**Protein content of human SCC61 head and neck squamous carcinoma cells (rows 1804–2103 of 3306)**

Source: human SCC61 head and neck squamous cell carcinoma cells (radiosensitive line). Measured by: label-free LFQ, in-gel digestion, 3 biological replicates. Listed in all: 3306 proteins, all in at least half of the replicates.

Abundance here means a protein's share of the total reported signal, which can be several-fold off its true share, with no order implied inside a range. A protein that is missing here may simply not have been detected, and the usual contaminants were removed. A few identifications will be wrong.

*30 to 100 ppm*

| Symbol | Accession | Name |
| --- | --- | --- |
| C11orf68 | Q9H3H3 | UPF0696 protein C11orf68 |
| CARHSP1 | Q9Y2V2 | Calcium-regulated heat-stable protein 1 |
| DDX27 | Q96GQ7 | Probable ATP-dependent RNA helicase DDX27 |
| FAM21C | J3KP36 | WASH complex subunit FAM21C |
| HACD3 | Q9P035 | Very-long-chain (3R)-3-hydroxyacyl-CoA dehydratase 3 |
| SRP19 | P09132 | Signal recognition particle 19 kDa protein |
| ZC3H18 | E7ERS3 | Zinc finger CCCH domain-containing protein 18 |

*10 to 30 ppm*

| Gene name | Accession | Description |
| --- | --- | --- |
| AAMP | C9JG97 | Angio-associated migratory cell protein |
| ABCD3 | P28288 | ATP-binding cassette sub-family D member 3 |
| ABCF2 | Q9UG63 | ATP-binding cassette sub-family F member 2 |
| ABCF3 | Q9NUQ8 | ATP-binding cassette sub-family F member 3 |
| ABHD10 | Q9NUJ1 | Palmitoyl-protein thioesterase ABHD10, mitochondrial |
| ACOX1 | Q15067 | Peroxisomal acyl-coenzyme A oxidase 1 |
| ADAM10 | O14672 | Disintegrin and metalloproteinase domain-containing protein 10 |
| ADAP1 | O75689 | Arf-GAP with dual PH domain-containing protein 1 |
| ADAR | P55265 | Double-stranded RNA-specific adenosine deaminase |
| AGO2 | Q9UKV8 | Protein argonaute-2 |
| AHCYL1 | O43865 | S-adenosylhomocysteine hydrolase-like protein 1 |
| AKR1C3 | S4R3Z2 | Aldo-keto reductase family 1 member C3 |
| ANK1 | P16157 | Ankyrin-1 |
| AP1M1 | E7ENJ6 | AP-1 complex subunit mu-1 |
| AP2A2 | O94973 | AP-2 complex subunit alpha-2 |
| AP2M1 | A0A087WY71 | AP-2 complex subunit mu |
| APOBEC3C | Q9NRW3 | DNA dC->dU-editing enzyme APOBEC-3C |
| ARF5 | P84085 | ADP-ribosylation factor 5 |
| ARHGAP17 | Q68EM7 | Rho GTPase-activating protein 17 |
| ARL3 | P36405 | ADP-ribosylation factor-like protein 3 |
| ARPP19 | H3BMD8 | cAMP-regulated phosphoprotein 19 |
| ASNS | P08243 | Asparagine synthetase [glutamine-hydrolyzing] |
| ATF1 | P18846 | Cyclic AMP-dependent transcription factor ATF-1 |
| ATOX1 | E5RGN3 | Copper transport protein ATOX1 |
| ATP5MK | Q96IX5 | ATP synthase F(0) complex subunit k, mitochondrial |
| ATP6AP2 | O75787 | Renin receptor |
| ATP6V1C1 | P21283 | V-type proton ATPase subunit C 1 |
| ATXN2 | H0YH87 | Ataxin-2 |
| BCL2L13 | Q9BXK5 | Bcl-2-like protein 13 |
| BROX | Q5VW32 | BRO1 domain-containing protein BROX |
| C11orf98 | E9PRG8 | Uncharacterized protein C11orf98 |
| C12orf43 | F5H7W8 | Protein CUSTOS |
| C12orf45 | A0A087WT30 | NOP protein chaperone 1 |
| C8orf33 | Q9H7E9 | UPF0488 protein C8orf33 |
| CAMK2G | Q5SWX3 | Calcium/calmodulin-dependent protein kinase type II subunit gamma |
| CASK | O14936 | Peripheral plasma membrane protein CASK |
| CC2D1A | Q6P1N0 | Coiled-coil and C2 domain-containing protein 1A |
| CCDC86 | Q9H6F5 | Coiled-coil domain-containing protein 86 |
| CDC20 | Q12834 | Cell division cycle protein 20 homolog |
| CDK2 | G3V5T9 | Cyclin-dependent kinase 2 |
| CDK9 | P50750 | Cyclin-dependent kinase 9 |
| CEP170B | J3KQR7 | Centrosomal protein of 170 kDa protein B |
| CEP250 | Q9BV73 | Centrosome-associated protein CEP250 |
| CIAO1 | O76071 | Probable cytosolic iron-sulfur protein assembly protein CIAO1 |
| CISD2 | Q8N5K1 | CDGSH iron-sulfur domain-containing protein 2 |
| CKB | P12277 | Creatine kinase B-type |
| CLDN4 | O14493 | Claudin-4 |
| CLPP | Q16740 | ATP-dependent Clp protease proteolytic subunit, mitochondrial |
| CLPTM1L | G5E9Z2 | Cleft lip and palate transmembrane protein 1-like protein |
| COX4I1 | P13073 | Cytochrome c oxidase subunit 4 isoform 1, mitochondrial |
| COX5B | P10606 | Cytochrome c oxidase subunit 5B, mitochondrial |
| CPA4 | Q9UI42 | Carboxypeptidase A4 |
| CPSF7 | Q8N684 | Cleavage and polyadenylation specificity factor subunit 7 |
| CSK | P41240 | Tyrosine-protein kinase CSK |
| CUTA | O60888 | Protein CutA |
| DBN1 | Q16643 | Drebrin |
| DCTD | P32321 | Deoxycytidylate deaminase |
| DCUN1D1 | C9JVE2 | DCN1-like protein |
| DDAH1 | O94760 | N(G),N(G)-dimethylarginine dimethylaminohydrolase 1 |
| DDX18 | Q9NVP1 | ATP-dependent RNA helicase DDX18 |
| DDX39A | O00148 | ATP-dependent RNA helicase DDX39A |
| DDX47 | Q9H0S4 | Probable ATP-dependent RNA helicase DDX47 |
| DDX56 | H7C3E9 | Probable ATP-dependent RNA helicase DDX56 |
| DERL1 | B4E1G1 | Derlin-1 |
| DHFR | P00374 | Dihydrofolate reductase |
| DHPS | P49366 | Deoxyhypusine synthase |
| DHRS4 | Q9BTZ2 | Dehydrogenase/reductase SDR family member 4 |
| DIS3 | Q9Y2L1 | Exosome complex exonuclease RRP44 |
| DLGAP4 | F8WF49 | Disks large-associated protein 4 |
| DLGAP5 | Q15398 | Disks large-associated protein 5 |
| DNAJB2 | P25686 | DnaJ homolog subfamily B member 2 |
| DNMBP | Q6XZF7 | Dynamin-binding protein |
| DYNC1LI2 | O43237 | Cytoplasmic dynein 1 light intermediate chain 2 |
| DYNC2H1 | Q8NCM8 | Cytoplasmic dynein 2 heavy chain 1 |
| DYNLT1 | Q5VTU3 | Dynein light chain Tctex-type 1 |
| ECI2 | A0A0C4DGA2 | Enoyl-CoA delta isomerase 2, mitochondrial |
| EIF4A2 | Q14240 | Eukaryotic initiation factor 4A-II |
| EMC3 | Q9P0I2 | ER membrane protein complex subunit 3 |
| EPS8 | Q12929 | Epidermal growth factor receptor kinase substrate 8 |
| ERC1 | X6RLX0 | ELKS/Rab6-interacting/CAST family member 1 |
| ERCC6L | Q2NKX8 | DNA excision repair protein ERCC-6-like |
| ERGIC2 | A0A087WU02 | Endoplasmic reticulum-Golgi intermediate compartment protein 2 |
| ESRP1 | Q6NXG1 | Epithelial splicing regulatory protein 1 |
| ESYT2 | H7BXI1 | Extended synaptotagmin-2 |
| EVPL | K7EKI0 | Envoplakin |
| EXOSC4 | Q9NPD3 | Exosome complex component RRP41 |
| FAF1 | Q9UNN5 | FAS-associated factor 1 |
| FDXR | A0A0A0MTR6 | NADPH:adrenodoxin oxidoreductase, mitochondrial |
| FMR1 | A8MQB8 | Fragile X mental retardation protein 1 |
| FN1 | P02751 | Fibronectin |
| GBP1 | P32455 | Guanylate-binding protein 1 |
| GDI1 | P31150 | Rab GDP dissociation inhibitor alpha |
| GMFB | G3V4P8 | Glia maturation factor beta |
| GMNN | E2QRF9 | Geminin |
| GNAQ | P50148 | Guanine nucleotide-binding protein G(q) subunit alpha |
| GNL1 | P36915 | Guanine nucleotide-binding protein-like 1 |
| GNS | H7C3P4 | N-acetylglucosamine-6-sulfatase |
| GOLM1 | Q8NBJ4 | Golgi membrane protein 1 |
| GPKOW | Q92917 | G-patch domain and KOW motifs-containing protein |
| GSK3B | P49841 | Glycogen synthase kinase-3 beta |
| GTF2B | Q00403 | Transcription initiation factor IIB |
| GTF2E2 | P29084 | Transcription initiation factor IIE subunit beta |
| GUK1 | B1ANH0 | Guanylate kinase |
| H1-1 | Q02539 | Histone H1.1 |
| HGS | O14964 | Hepatocyte growth factor-regulated tyrosine kinase substrate |
| IDI1 | Q13907 | Isopentenyl-diphosphate Delta-isomerase 1 |
| IFI16 | Q16666 | Gamma-interferon-inducible protein 16 |
| IFI35 | P80217 | Interferon-induced 35 kDa protein |
| IGFBP7 | Q16270 | Insulin-like growth factor-binding protein 7 |
| ILK | A0A0A0MTH3 | Integrin-linked protein kinase |
| IPO11 | Q9UI26 | Importin-11 |
| KIF2C | Q99661 | Kinesin-like protein KIF2C |
| KPNA1 | P52294 | Importin subunit alpha-5 |
| LARP4B | Q92615 | La-related protein 4B |
| LIMS1 | A0A0J9YXC7 | LIM and senescent cell antigen-like-containing domain protein 1 |
| LPCAT1 | Q8NF37 | Lysophosphatidylcholine acyltransferase 1 |
| LSM2 | Q9Y333 | U6 snRNA-associated Sm-like protein LSm2 |
| MAP1S | Q66K74 | Microtubule-associated protein 1S |
| MAPRE2 | Q15555 | Microtubule-associated protein RP/EB family member 2 |
| MAPRE3 | C9JB30 | Microtubule-associated protein RP/EB family member 3 |
| MCCC2 | Q9HCC0 | Methylcrotonoyl-CoA carboxylase beta chain, mitochondrial |
| ME2 | P23368 | NAD-dependent malic enzyme, mitochondrial |
| METTL1 | Q9UBP6 | tRNA (guanine-N(7)-)-methyltransferase |
| MMGT1 | Q8N4V1 | ER membrane protein complex subunit 5 |
| MRPL11 | Q9Y3B7 | Large ribosomal subunit protein uL11m |
| MRPL13 | Q9BYD1 | Large ribosomal subunit protein uL13m |
| MRPL15 | E5RIZ4 | 39S ribosomal protein L15, mitochondrial |
| MRPL19 | P49406 | Large ribosomal subunit protein bL19m |
| MRPL24 | Q96A35 | Large ribosomal subunit protein uL24m |
| MRPL28 | A2IDC6 | 39S ribosomal protein L28, mitochondrial |
| MRPL38 | Q96DV4 | Large ribosomal subunit protein mL38 |
| MRPL4 | K7ES61 | 39S ribosomal protein L4, mitochondrial |
| MRPL44 | Q9H9J2 | Large ribosomal subunit protein mL44 |
| MRPL9 | Q9BYD2 | Large ribosomal subunit protein bL9m |
| MRPS31 | Q92665 | Small ribosomal subunit protein mS31 |
| MRPS35 | P82673 | Small ribosomal subunit protein mS35 |
| MYL1 | P05976 | Myosin light chain 1/3, skeletal muscle isoform |
| MYO18A | A0A0D9SFK2 | Unconventional myosin-XVIIIa |
| NCKAP1 | Q9Y2A7 | Nck-associated protein 1 |
| NCSTN | Q92542 | Nicastrin |
| NDRG1 | Q92597 | Protein NDRG1 |
| NDUFS1 | B4DJ81 | NADH-ubiquinone oxidoreductase 75 kDa subunit, mitochondrial |
| NECAP2 | Q9NVZ3 | Adaptin ear-binding coat-associated protein 2 |
| NFKB1 | P19838 | Nuclear factor NF-kappa-B p105 subunit |
| NFKBIB | I3L4X3 | NF-kappa-B inhibitor beta |
| NIF3L1 | E7EXA3 | Putative GTP cyclohydrolase 1 type 2 NIF3L1 |
| NIFK | Q9BYG3 | MKI67 FHA domain-interacting nucleolar phosphoprotein |
| NLN | E9PCB6 | Neurolysin, mitochondrial |
| NOL7 | Q9UMY1 | U3 small nucleolar RNA-associated protein NOL7 |
| NSF | I3L0N3 | Vesicle-fusing ATPase |
| NUBP2 | Q9Y5Y2 | Cytosolic Fe-S cluster assembly factor NUBP2 |
| NUDT1 | P36639 | Oxidized purine nucleoside triphosphate hydrolase |
| OTUD6B | A0A087X0W9 | OTU domain-containing protein 6B |
| OTULIN | Q96BN8 | Ubiquitin thioesterase otulin |
| PACSIN3 | A0A0C4DGG1 | Protein kinase C and casein kinase substrate in neurons protein 3 |
| PAFAH1B2 | P68402 | Platelet-activating factor acetylhydrolase IB subunit alpha2 |
| PALLD | Q8WX93 | Palladin |
| PCYT2 | I3L1R7 | Ethanolamine-phosphate cytidylyltransferase |
| PDZD2 | O15018 | PDZ domain-containing protein 2 |
| PELO | Q9BRX2 | Protein pelota homolog |
| PEX19 | P40855 | Peroxisomal biogenesis factor 19 |
| PFDN6 | O15212 | Prefoldin subunit 6 |
| PFN2 | G5E9Q6 | Profilin |
| PHLDA2 | Q53GA4 | Pleckstrin homology-like domain family A member 2 |
| PIGK | Q92643 | GPI-anchor transamidase |
| PITHD1 | Q9GZP4 | PITH domain-containing protein 1 |
| PLAA | Q9Y263 | Phospholipase A-2-activating protein |
| PML | P29590 | Protein PML |
| POLA1 | A0A087WU64 | DNA polymerase |
| POLE3 | Q9NRF9 | DNA polymerase epsilon subunit 3 |
| POLR1C | O15160 | DNA-directed RNA polymerases I and III subunit RPAC1 |
| POLR1F | Q3B726 | DNA-directed RNA polymerase I subunit RPA43 |
| POLR2C | P19387 | DNA-directed RNA polymerase II subunit RPB3 |
| PPFIBP1 | Q86W92 | Liprin-beta-1 |
| PPIH | H0YEL5 | Peptidyl-prolyl cis-trans isomerase |
| PPIL4 | Q8WUA2 | Peptidyl-prolyl cis-trans isomerase-like 4 |
| PPP1R14B | Q96C90 | Protein phosphatase 1 regulatory subunit 14B |
| PPP1R2 | E7EMN6 | Protein phosphatase inhibitor 2 |
| PPP4R1 | Q8TF05 | Serine/threonine-protein phosphatase 4 regulatory subunit 1 |
| PPP4R2 | Q9NY27 | Serine/threonine-protein phosphatase 4 regulatory subunit 2 |
| PPP6R3 | H7BXH2 | Serine/threonine-protein phosphatase 6 regulatory subunit 3 |
| PRKAA1 | Q13131 | 5'-AMP-activated protein kinase catalytic subunit alpha-1 |
| PRKAG1 | P54619 | 5'-AMP-activated protein kinase subunit gamma-1 |
| PRNP | A2A2V1 | Major prion protein |
| PRPF31 | Q8WWY3 | U4/U6 small nuclear ribonucleoprotein Prp31 |
| PSMB10 | P40306 | Proteasome subunit beta type-10 |
| PSME3IP1 | Q9GZU8 | PSME3-interacting protein |
| PSMG2 | Q969U7 | Proteasome assembly chaperone 2 |
| PTCD3 | Q96EY7 | Small ribosomal subunit protein mS39 |
| PTK2 | E7ESA6 | Focal adhesion kinase 1 |
| PTMS | P20962 | Parathymosin |
| PTTG1IP | A8MXQ1 | Pituitary tumor-transforming gene 1 protein-interacting protein |
| PYCRL | A0A0A0MQS1 | Pyrroline-5-carboxylate reductase 3 |
| QDPR | P09417 | Dihydropteridine reductase |
| RAB3GAP1 | Q15042 | Rab3 GTPase-activating protein catalytic subunit |
| RAB3GAP2 | Q9H2M9 | Rab3 GTPase-activating protein non-catalytic subunit |
| RAB5B | P61020 | Ras-related protein Rab-5B |
| RABL6 | Q3YEC7 | Rab-like protein 6 |
| RBM8A | Q9Y5S9 | RNA-binding protein 8A |
| RER1 | Q5T092 | Protein RER1 |
| RIC8A | Q9NPQ8 | Chaperone Ric-8A |
| RLIG1 | Q8N999 | RNA ligase 1 |
| RNASEH2B | A0A087WXR7 | Ribonuclease H2 subunit B |
| RPS6KA4 | E9PJN1 | Ribosomal protein S6 kinase |
| RRP15 | Q9Y3B9 | RRP15-like protein |
| RSU1 | Q15404 | Ras suppressor protein 1 |
| RTF1 | Q92541 | RNA polymerase-associated protein RTF1 homolog |
| S100A14 | Q9HCY8 | Protein S100-A14 |
| S100P | P25815 | Protein S100-P |
| SAP30BP | J3QQJ0 | SAP30-binding protein |
| SAR1B | Q9Y6B6 | Small COPII coat GTPase SAR1B |
| SCAMP3 | O14828 | Secretory carrier-associated membrane protein 3 |
| SCYL1 | E9PS17 | N-terminal kinase-like protein |
| SDHB | P21912 | Succinate dehydrogenase [ubiquinone] iron-sulfur subunit, mitochondrial |
| SEC62 | F8WF48 | Translocation protein SEC62 |
| SEC63 | Q9UGP8 | Translocation protein SEC63 homolog |
| SEPHS1 | P49903 | Selenide, water dikinase 1 |
| SF3B5 | Q9BWJ5 | Splicing factor 3B subunit 5 |
| SFXN1 | Q9H9B4 | Sideroflexin-1 |
| SH3BP1 | Q9Y3L3 | SH3 domain-binding protein 1 |
| SHMT1 | P34896 | Serine hydroxymethyltransferase, cytosolic |
| SLC4A1AP | Q9BWU0 | Kanadaptin |
| SMARCA5 | O60264 | SWI/SNF-related matrix-associated actin-dependent regulator of chromatin subfamily A member 5 |
| SMNDC1 | O75940 | Survival of motor neuron-related-splicing factor 30 |
| SNAP23 | O00161 | Synaptosomal-associated protein 23 |
| SNRPC | A0A0A0MRR7 | U1 small nuclear ribonucleoprotein C |
| SNX1 | Q13596 | Sorting nexin-1 |
| SNX6 | A0A0A0MRI2 | Sorting nexin-6 |
| SOGA1 | X6R3R3 | Protein SOGA1 |
| SPAG7 | I3L0X5 | Sperm-associated antigen 7 |
| SPR | P35270 | Sepiapterin reductase |
| SRI | C9J0K6 | Sorcin |
| SRP54 | P61011 | Signal recognition particle subunit SRP54 |
| SSBP1 | Q04837 | Single-stranded DNA-binding protein, mitochondrial |
| STAMBP | O95630 | STAM-binding protein |
| STRN | O43815 | Striatin |
| STX5 | Q13190 | Syntaxin-5 |
| STX7 | O15400 | Syntaxin-7 |
| SUMF2 | J3KQJ1 | Sulfatase-modifying factor 2 |
| SUPT6H | Q7KZ85 | Transcription elongation factor SPT6 |
| SWAP70 | Q9UH65 | Switch-associated protein 70 |
| SYMPK | Q92797 | Symplekin |
| SYNGAP1 | A0A0A0MQZ2 | Ras/Rap GTPase-activating protein SynGAP |
| SYPL1 | Q16563 | Synaptophysin-like protein 1 |
| TATDN1 | Q6P1N9 | Deoxyribonuclease TATDN1 |
| TBC1D15 | Q8TC07 | TBC1 domain family member 15 |
| TCEAL4 | Q96EI5 | Transcription elongation factor A protein-like 4 |
| TECR | Q9NZ01 | Very-long-chain enoyl-CoA reductase |
| TEX264 | Q9Y6I9 | Testis-expressed protein 264 |
| TFAM | Q00059 | Transcription factor A, mitochondrial |
| THEM6 | Q8WUY1 | Protein THEM6 |
| THG1L | Q9NWX6 | Probable tRNA(His) guanylyltransferase |
| THUMPD1 | Q9NXG2 | THUMP domain-containing protein 1 |
| TM9SF3 | Q9HD45 | Transmembrane 9 superfamily member 3 |
| TMA16 | D6RA57 | Translation machinery-associated protein 16 |
| TMED3 | Q9Y3Q3 | Transmembrane emp24 domain-containing protein 3 |
| TMEM109 | Q9BVC6 | Voltage-gated monoatomic cation channel TMEM109 |
| TMEM165 | Q9HC07 | Putative divalent cation/proton antiporter TMEM165 |
| TMEM214 | Q6NUQ4 | Transmembrane protein 214 |
| TMEM97 | Q5BJF2 | Sigma intracellular receptor 2 |
| TMF1 | A0A0A0MTG4 | TATA element modulatory factor |
| TMX4 | Q9H1E5 | Thioredoxin-related transmembrane protein 4 |
| TOLLIP | F2Z2Y8 | Toll-interacting protein |
| TP53RK | Q96S44 | EKC/KEOPS complex subunit TP53RK |
| TPBG | Q13641 | Trophoblast glycoprotein |
| TRA2A | Q13595 | Transformer-2 protein homolog alpha |
| TRAPPC3 | O43617 | Trafficking protein particle complex subunit 3 |
| TRIP10 | W4VSQ9 | Cdc42-interacting protein 4 |
| TRIP11 | Q15643 | Thyroid receptor-interacting protein 11 |
| TTC4 | O95801 | Tetratricopeptide repeat protein 4 |
| TUBB3 | Q13509 | Tubulin beta-3 chain |
| TUBGCP2 | Q9BSJ2 | Gamma-tubulin complex component 2 |
| UBA3 | Q8TBC4 | NEDD8-activating enzyme E1 catalytic subunit |
| UBAP2 | Q5T6F2 | Ubiquitin-associated protein 2 |
| UBE2C | O00762 | Ubiquitin-conjugating enzyme E2 C |
| UBE2E1 | C9J2P0 | Ubiquitin-conjugating enzyme E2 E1 |
| UBE2V2 | Q15819 | Ubiquitin-conjugating enzyme E2 variant 2 |
| UBE2Z | Q9H832 | Ubiquitin-conjugating enzyme E2 Z |
| UBLCP1 | Q8WVY7 | Ubiquitin-like domain-containing CTD phosphatase 1 |
| UBQLN2 | Q9UHD9 | Ubiquilin-2 |
| UBXN4 | Q92575 | UBX domain-containing protein 4 |
| UNC119B | A6NIH7 | Protein unc-119 homolog B |
| USP9X | Q93008 | Ubiquitin carboxyl-terminal hydrolase 9X |
| UTP14A | Q9BVJ6 | U3 small nucleolar RNA-associated protein 14 homolog A |
| VAV2 | P52735 | Guanine nucleotide exchange factor VAV2 |
| VIM | P08670 | Vimentin |
| VTI1B | Q9UEU0 | Vesicle transport through interaction with t-SNAREs homolog 1B |
| WBP11 | Q9Y2W2 | WW domain-binding protein 11 |
| XPOT | O43592 | Exportin-T |
| YTHDF2 | Q9Y5A9 | YTH domain-containing family protein 2 |
| ZFP36L1 | G3V2D5 | Zinc finger protein 36, C3H1 type-like 1 |
| ZMPSTE24 | O75844 | CAAX prenyl protease 1 homolog |
| ZNF622 | Q969S3 | Cytoplasmic 60S subunit biogenesis factor ZNF622 |